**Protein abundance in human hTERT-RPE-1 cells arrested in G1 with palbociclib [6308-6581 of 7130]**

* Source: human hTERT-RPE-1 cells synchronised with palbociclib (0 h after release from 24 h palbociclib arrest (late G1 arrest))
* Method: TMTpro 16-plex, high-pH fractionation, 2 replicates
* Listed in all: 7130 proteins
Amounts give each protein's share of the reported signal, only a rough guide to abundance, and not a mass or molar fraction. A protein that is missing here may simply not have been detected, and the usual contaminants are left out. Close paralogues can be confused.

gene_name,accession,protein_name,abundance (ppm)
GIGYF1,O75420,GRB10-interacting GYF protein 1,12
RXYLT1,Q9Y2B1,Ribitol-5-phosphate xylosyltransferase 1,12
FGFR1OP2,Q9NVK5,FGFR1 oncogene partner 2,12
LTO1,Q8WV07,Protein LTO1 homolog,12
SLC9A1,P19634,Sodium/hydrogen exchanger 1,12
SLC41A3,Q96GZ6,Solute carrier family 41 member 3,12
CHD6,Q8TD26,Chromodomain-helicase-DNA-binding protein 6,12
EPN3,Q9H201,Epsin-3,12
CHSY1,Q86X52,Chondroitin sulfate synthase 1,12
ENTPD7,Q9NQZ7,Ectonucleoside triphosphate diphosphohydrolase 7,12
CAPS,Q13938,Calcyphosin,12
METTL15,A6NJ78,12S rRNA N(4)-cytidine methyltransferase METTL15,12
ZHX1,Q9UKY1,Zinc fingers and homeoboxes protein 1,12
RGS7,P49802,Regulator of G-protein signaling 7,12
NOM1,Q5C9Z4,Nucleolar MIF4G domain-containing protein 1,12
UNC119,Q13432,Protein unc-119 homolog A,12
STS,P08842,Steryl-sulfatase,12
ZNF433,Q8N7K0,Zinc finger protein 433,12
KIF18B,Q86Y91,Kinesin-like protein KIF18B,12
NFAT5,O94916,Nuclear factor of activated T-cells 5,12
SRD5A3,Q9H8P0,Polyprenal reductase,12
SLC7A6,Q92536,Y+L amino acid transporter 2,12
MED28,Q9H204,Mediator of RNA polymerase II transcription subunit 28,12
TAF5,Q15542,Transcription initiation factor TFIID subunit 5,12
TEPSIN,Q96N21,AP-4 complex accessory subunit Tepsin,12
SIK3,Q9Y2K2,Serine/threonine-protein kinase SIK3,12
TIMP1,P01033,Metalloproteinase inhibitor 1,12
C19orf25,Q9UFG5,UPF0449 protein C19orf25,12
EMC9,Q9Y3B6,ER membrane protein complex subunit 9,12
PALD1,Q9ULE6,Paladin,12
RAB30,Q15771,Ras-related protein Rab-30,12
FAAP100,Q0VG06,Fanconi anemia core complex-associated protein 100,12
GPN3,Q9UHW5,GPN-loop GTPase 3,12
NARF,Q9UHQ1,Nuclear prelamin A recognition factor,12
FAM8A1,Q9UBU6,Protein FAM8A1,12
ZFAND5,O76080,AN1-type zinc finger protein 5,12
SYS1,Q8N2H4,Protein SYS1 homolog,12
INPP5B,P32019,"Type II inositol 1,4,5-trisphosphate 5-phosphatase",12
RNF7,Q9UBF6,RING-box protein 2,12
EMC6,Q9BV81,ER membrane protein complex subunit 6,12
TMCC3,Q9ULS5,Transmembrane and coiled-coil domain protein 3,12
ERCC1,P07992,DNA excision repair protein ERCC-1,12
SAT2,Q96F10,Thialysine N-epsilon-acetyltransferase,12
SLC37A4,O43826,Glucose-6-phosphate exchanger SLC37A4,12
ILRUN,Q9H6K1,Protein ILRUN,12
DCP1B,Q8IZD4,mRNA-decapping enzyme 1B,12
PGS1,Q32NB8,"CDP-diacylglycerol--glycerol-3-phosphate 3-phosphatidyltransferase, mitochondrial",12
POC1A,Q8NBT0,POC1 centriolar protein homolog A,12
TPGS2,Q68CL5,Tubulin polyglutamylase complex subunit 2,12
STEAP2,Q8NFT2,Metalloreductase STEAP2,12
C2CD2L,O14523,Phospholipid transfer protein C2CD2L,12
CTBS,Q01459,Di-N-acetylchitobiase,12
CNTLN,Q9NXG0,Centlein,12
IFNGR1,P15260,Interferon gamma receptor 1,12
CELSR1,Q9NYQ6,Cadherin EGF LAG seven-pass G-type receptor 1,12
TRAF1,Q13077,TNF receptor-associated factor 1,12
KBTBD4,Q9NVX7,Kelch repeat and BTB domain-containing protein 4,12
RPP14,O95059,Ribonuclease P protein subunit p14,12
LCOR,Q96JN0,Ligand-dependent corepressor,12
MAP4K2,Q12851,Mitogen-activated protein kinase kinase kinase kinase 2,12
CCDC32,Q9BV29,Coiled-coil domain-containing protein 32,12
TRPC4AP,Q8TEL6,Short transient receptor potential channel 4-associated protein,12
KLHL4,Q9C0H6,Kelch-like protein 4,12
MARS2,Q96GW9,"Methionine--tRNA ligase, mitochondrial",12
WDR81,Q562E7,WD repeat-containing protein 81,12
FBXL17,Q9UF56,F-box/LRR-repeat protein 17,12
PTK2B,Q14289,Protein-tyrosine kinase 2-beta,12
DNAAF2,Q9NVR5,Protein kintoun,12
ARL14EP,Q8N8R7,ARL14 effector protein,12
ATF1,P18846,Cyclic AMP-dependent transcription factor ATF-1,12
WDR35,Q9P2L0,WD repeat-containing protein 35,11
TM7SF2,O76062,Delta(14)-sterol reductase TM7SF2,11
PLPP4,Q5VZY2,Phospholipid phosphatase 4,11
SCML2,Q9UQR0,Sex comb on midleg-like protein 2,11
TGIF1,Q15583,Homeobox protein TGIF1,11
SH3PXD2A,Q5TCZ1,SH3 and PX domain-containing protein 2A,11
ATP11A,P98196,Phospholipid-transporting ATPase IH,11
SPATA2L,Q8IUW3,Spermatogenesis-associated protein 2-like protein,11
SNX16,P57768,Sorting nexin-16,11
C19orf12,Q9NSK7,Protein C19orf12,11
CREB3L1,Q96BA8,Cyclic AMP-responsive element-binding protein 3-like protein 1,11
RERE,Q9P2R6,Arginine-glutamic acid dipeptide repeats protein,11
ZC3H8,Q8N5P1,Zinc finger CCCH domain-containing protein 8,11
KCTD17,Q8N5Z5,BTB/POZ domain-containing protein KCTD17,11
TANGO2,Q6ICL3,Transport and Golgi organization protein 2 homolog,11
SOWAHC,Q53LP3,Ankyrin repeat domain-containing protein SOWAHC,11
SNX21,Q969T3,Sorting nexin-21,11
POLG2,Q9UHN1,DNA polymerase subunit gamma-2,11
H3C15,Q71DI3,Histone H3.2,11
SUMO2,P61956,Small ubiquitin-related modifier 2,11
TLE5,Q08117,TLE family member 5,11
KDM2B,Q8NHM5,Lysine-specific demethylase 2B,11
KDM5B,Q9UGL1,Lysine-specific demethylase 5B,11
GATC,O43716,"Glutamyl-tRNA(Gln) amidotransferase subunit C, mitochondrial",11
MMGT1,Q8N4V1,ER membrane protein complex subunit 5,11
SCYL3,Q8IZE3,Protein-associating with the carboxyl-terminal domain of ezrin,11
PRXL2C,Q7RTV5,Peroxiredoxin-like 2C,11
NXT1,Q9UKK6,NTF2-related export protein 1,11
TTN,Q8WZ42,Titin,11
EVA1A,Q9H8M9,Protein eva-1 homolog A,11
PTP4A1,Q93096,Protein tyrosine phosphatase type IVA 1,11
ADCY9,O60503,Adenylate cyclase type 9,11
ASF1B,Q9NVP2,Histone chaperone ASF1B,11
RPL26L1,Q9UNX3,Ribosomal protein uL24-like,11
CNOT7,Q9UIV1,CCR4-NOT transcription complex subunit 7,11
VGLL4,Q14135,Transcription cofactor vestigial-like protein 4,11
SAV1,Q9H4B6,Protein salvador homolog 1,11
SNRNP27,Q8WVK2,U4/U6.U5 small nuclear ribonucleoprotein 27 kDa protein,11
IGFBP3,P17936,Insulin-like growth factor-binding protein 3,11
TTC39B,Q5VTQ0,Tetratricopeptide repeat protein 39B,11
ABCA3,Q99758,Phospholipid-transporting ATPase ABCA3,11
CNOT6,Q9ULM6,CCR4-NOT transcription complex subunit 6,11
FAM20B,O75063,Glycosaminoglycan xylosylkinase,11
CKS2,P33552,Cyclin-dependent kinases regulatory subunit 2,11
RNF185,Q96GF1,E3 ubiquitin-protein ligase RNF185,11
FEZ2,Q9UHY8,Fasciculation and elongation protein zeta-2,11
PAN2,Q504Q3,PAN2-PAN3 deadenylation complex catalytic subunit PAN2,11
PGAP4,Q9BRR3,GPI-N-acetylgalactosamine transferase PGAP4,11
CITED2,Q99967,Cbp/p300-interacting transactivator 2,11
ALMS1,Q8TCU4,Centrosome-associated protein ALMS1,11
RNF34,Q969K3,E3 ubiquitin-protein ligase RNF34,11
DCAF6,Q58WW2,DDB1- and CUL4-associated factor 6,11
SELENOK,Q9Y6D0,Selenoprotein K,11
BCL7B,Q9BQE9,B-cell CLL/lymphoma 7 protein family member B,11
PRXL2B,Q8TBF2,Prostamide/prostaglandin F synthase,11
FKBP14,Q9NWM8,Peptidyl-prolyl cis-trans isomerase FKBP14,11
TAF6L,Q9Y6J9,TAF6-like RNA polymerase II p300/CBP-associated factor-associated factor 65 kDa subunit 6L,11
PARD3B,Q8TEW8,Partitioning defective 3 homolog B,11
TOR3A,Q9H497,Torsin-3A,11
PIGB,Q92521,"GPI alpha-1,2-mannosyltransferase 3",11
ZNF146,Q15072,Zinc finger protein OZF,11
CDKL5,O76039,Cyclin-dependent kinase-like 5,11
LETMD1,Q6P1Q0,LETM1 domain-containing protein 1,11
ALDOC,P09972,Fructose-bisphosphate aldolase C,11
UPRT,Q96BW1,Uracil phosphoribosyltransferase homolog,11
DSCC1,Q9BVC3,Sister chromatid cohesion protein DCC1,11
GINS2,Q9Y248,DNA replication complex GINS protein PSF2,11
GEMIN6,Q8WXD5,Gem-associated protein 6,11
MAP3K2,Q9Y2U5,Mitogen-activated protein kinase kinase kinase 2,11
POP5,Q969H6,Ribonuclease P/MRP protein subunit POP5,11
TRAK1,Q9UPV9,Trafficking kinesin-binding protein 1,11
SEMA4C,Q9C0C4,Semaphorin-4C,11
DNER,Q8NFT8,Delta and Notch-like epidermal growth factor-related receptor,11
BIRC5,O15392,Baculoviral IAP repeat-containing protein 5,11
ARHGAP11A,Q6P4F7,Rho GTPase-activating protein 11A,11
VAMP2,P63027,Vesicle-associated membrane protein 2,11
UQCC4,Q4G0I0,Ubiquinol-cytochrome c reductase complex assembly factor 4,11
FDX2,Q6P4F2,"Ferredoxin-2, mitochondrial",11
ANK3,Q12955,Ankyrin-3,11
MRPL18,Q9H0U6,Large ribosomal subunit protein uL18m,11
PDE6D,O43924,"Retinal rod rhodopsin-sensitive cGMP 3',5'-cyclic phosphodiesterase subunit delta",11
CCDC117,Q8IWD4,Coiled-coil domain-containing protein 117,11
ACAP3,Q96P50,"Arf-GAP with coiled-coil, ANK repeat and PH domain-containing protein 3",11
ADPRM,Q3LIE5,Manganese-dependent ADP-ribose/CDP-alcohol diphosphatase,11
RAP2C,Q9Y3L5,Ras-related protein Rap-2c,11
KIF16B,Q96L93,Kinesin-like protein KIF16B,11
TRAF3IP2,O43734,E3 ubiquitin ligase TRAF3IP2,11
CEP128,Q6ZU80,Centrosomal protein of 128 kDa,11
CWC25,Q9NXE8,Pre-mRNA-splicing factor CWC25 homolog,11
ZNF226,Q9NYT6,Zinc finger protein 226,11
KIAA0586,Q9BVV6,Protein TALPID3,10
EVA1B,Q9NVM1,Protein eva-1 homolog B,10
EEF1AKMT4,P0DPD7,EEF1A lysine methyltransferase 4,10
TYK2,P29597,Non-receptor tyrosine-protein kinase TYK2,10
NCOA3,Q9Y6Q9,Nuclear receptor coactivator 3,10
AMD1,P17707,S-adenosylmethionine decarboxylase proenzyme,10
NEK4,P51957,Serine/threonine-protein kinase Nek4,10
C6orf89,Q6UWU4,Bombesin receptor-activated protein C6orf89,10
NPRL3,Q12980,GATOR1 complex protein NPRL3,10
CASP2,P42575,Caspase-2,10
FBXO4,Q9UKT5,F-box only protein 4,10
SLC35E1,Q96K37,Solute carrier family 35 member E1,10
ANKRD46,Q86W74,Ankyrin repeat domain-containing protein 46,10
TBC1D9,Q6ZT07,TBC1 domain family member 9,10
SLC22A4,Q9H015,Solute carrier family 22 member 4,10
DLG3,Q92796,Disks large homolog 3,10
ERMP1,Q7Z2K6,Endoplasmic reticulum metallopeptidase 1,10
TSPAN9,O75954,Tetraspanin-9,10
CREB1,P16220,Cyclic AMP-responsive element-binding protein 1,10
GPC6,Q9Y625,Glypican-6,10
SLC2A3,P11169,"Solute carrier family 2, facilitated glucose transporter member 3",10
TUBA8,Q9NY65,Tubulin alpha-8 chain,10
ATG101,Q9BSB4,Autophagy-related protein 101,10
ZDHHC8,Q9ULC8,Palmitoyltransferase ZDHHC8,10
TRAF5,O00463,TNF receptor-associated factor 5,10
RNASEL,Q05823,2-5A-dependent ribonuclease,10
MRPL54,Q6P161,Large ribosomal subunit protein mL54,10
EFCAB7,A8K855,EF-hand calcium-binding domain-containing protein 7,10
UNC93B1,Q9H1C4,Protein unc-93 homolog B1,10
ZEB2,O60315,Zinc finger E-box-binding homeobox 2,10
PRNP,P04156,Major prion protein,10
BBLN,Q9BUW7,Bublin coiled-coil protein,10
EIF4EBP1,Q13541,Eukaryotic translation initiation factor 4E-binding protein 1,10
POLR3G,O15318,DNA-directed RNA polymerase III subunit RPC7,10
DPH3,Q96FX2,Diphthamide biosynthesis protein 3,10
RAB28,P51157,Ras-related protein Rab-28,10
STK17B,O94768,Serine/threonine-protein kinase 17B,10
SNX7,Q9UNH6,Sorting nexin-7,10
FBH1,Q8NFZ0,F-box DNA helicase 1,10
SCOC,Q9UIL1,Short coiled-coil protein,10
TENT2,Q6PIY7,Poly(A) RNA polymerase GLD2,10
THAP12,O43422,52 kDa repressor of the inhibitor of the protein kinase,10
TMCO4,Q5TGY1,Transmembrane and coiled-coil domain-containing protein 4,10
SLC35G2,Q8TBE7,Solute carrier family 35 member G2,10
NFIA,Q12857,Nuclear factor 1 A-type,10
COL13A1,Q5TAT6,Collagen alpha-1(XIII) chain,10
ZNF664,Q8N3J9,Zinc finger protein 664,10
MED18,Q9BUE0,Mediator of RNA polymerase II transcription subunit 18,10
R3HDM4,Q96D70,R3H domain-containing protein 4,10
FAM76B,Q5HYJ3,Protein FAM76B,10
SLC35A3,Q9Y2D2,UDP-N-acetylglucosamine transporter,10
REPS2,Q8NFH8,RalBP1-associated Eps domain-containing protein 2,10
LATS2,Q9NRM7,Serine/threonine-protein kinase LATS2,10
SVBP,Q8N300,Small vasohibin-binding protein,10
PDSS2,Q86YH6,All trans-polyprenyl-diphosphate synthase PDSS2,10
PKLR,P30613,Pyruvate kinase PKLR,10
SGSH,P51688,N-sulphoglucosamine sulphohydrolase,10
BRWD1,Q9NSI6,Bromodomain and WD repeat-containing protein 1,10
TAF9B,Q9HBM6,Transcription initiation factor TFIID subunit 9B,10
FRAS1,Q86XX4,Extracellular matrix organizing protein FRAS1,10
AFF3,P51826,AF4/FMR2 family member 3,10
NUDT4,Q9NZJ9,Diphosphoinositol polyphosphate phosphohydrolase 2,10
WRN,Q14191,Bifunctional 3'-5' exonuclease/ATP-dependent helicase WRN,10
TSEN54,Q7Z6J9,tRNA-splicing endonuclease subunit Sen54,10
BCL2L12,Q9HB09,Bcl-2-like protein 12,9.9
PARVB,Q9HBI1,Beta-parvin,9.9
PIGN,O95427,GPI ethanolamine phosphate transferase 1,9.9
BUD13,Q9BRD0,BUD13 homolog,9.9
NUDT15,Q9NV35,Nucleotide triphosphate diphosphatase NUDT15,9.9
MAFF,Q9ULX9,Transcription factor MafF,9.9
PHC3,Q8NDX5,Polyhomeotic-like protein 3,9.9
MBTPS2,O43462,Membrane-bound transcription factor site-2 protease,9.9
ID1,P41134,DNA-binding protein inhibitor ID-1,9.9
F2R,P25116,Proteinase-activated receptor 1,9.8
MIS18A,Q9NYP9,Protein Mis18-alpha,9.8
L3MBTL3,Q96JM7,Lethal(3)malignant brain tumor-like protein 3,9.8
ENTPD6,O75354,Ectonucleoside triphosphate diphosphohydrolase 6,9.8
XYLB,O75191,Xylulose kinase,9.8
PANK1,Q8TE04,Pantothenate kinase 1,9.8
CWF19L2,Q2TBE0,CWF19-like protein 2,9.8
CRTC3,Q6UUV7,CREB-regulated transcription coactivator 3,9.8
ZBTB21,Q9ULJ3,Zinc finger and BTB domain-containing protein 21,9.8
ZRANB3,Q5FWF4,DNA annealing helicase and endonuclease ZRANB3,9.7
IFIH1,Q9BYX4,Interferon-induced helicase C domain-containing protein 1,9.7
PSMG4,Q5JS54,Proteasome assembly chaperone 4,9.7
CDCA5,Q96FF9,Sororin,9.7
BLZF1,Q9H2G9,Golgin-45,9.7
FAM133B,Q5BKY9,Protein FAM133B,9.7
DOLK,Q9UPQ8,Dolichol kinase,9.7
CUL9,Q8IWT3,Cullin-9,9.7
B9D1,Q9UPM9,B9 domain-containing protein 1,9.7
RAI1,Q7Z5J4,Retinoic acid-induced protein 1,9.7
GRAMD1B,Q3KR37,Protein Aster-B,9.7
EEF1AKMT2,Q5JPI9,EEF1A lysine methyltransferase 2,9.7
IL17RA,Q96F46,Interleukin-17 receptor A,9.7
NUDT22,Q9BRQ3,Uridine diphosphate glucose pyrophosphatase NUDT22,9.7
UBE2E2,Q96LR5,Ubiquitin-conjugating enzyme E2 E2,9.7
PDLIM3,Q53GG5,PDZ and LIM domain protein 3,9.7
IDS,P22304,Iduronate 2-sulfatase,9.7
PNPLA8,Q9NP80,Calcium-independent phospholipase A2-gamma,9.6
SIAE,Q9HAT2,Sialate O-acetylesterase,9.6
BLTP1,Q2LD37,Bridge-like lipid transfer protein family member 1,9.6
ZNF112,Q9UJU3,Zinc finger protein 112,9.6
PHKA2,P46019,"Phosphorylase b kinase regulatory subunit alpha, liver isoform",9.6
TTC7B,Q86TV6,Tetratricopeptide repeat protein 7B,9.6
CCNA2,P20248,Cyclin-A2,9.6
ABRAXAS1,Q6UWZ7,BRCA1-A complex subunit Abraxas 1,9.6
UBXN2B,Q14CS0,UBX domain-containing protein 2B,9.6
AMMECR1,Q9Y4X0,Nuclear protein AMMECR1,9.6
RNPEPL1,Q9HAU8,Aminopeptidase RNPEPL1,9.5
KPTN,Q9Y664,KICSTOR complex protein kaptin,9.5
MITF,O75030,Microphthalmia-associated transcription factor,9.5
CDK14,O94921,Cyclin-dependent kinase 14,9.5
ZWINT,O95229,Outer kinetochore KNL1 complex subunit ZWINT,9.5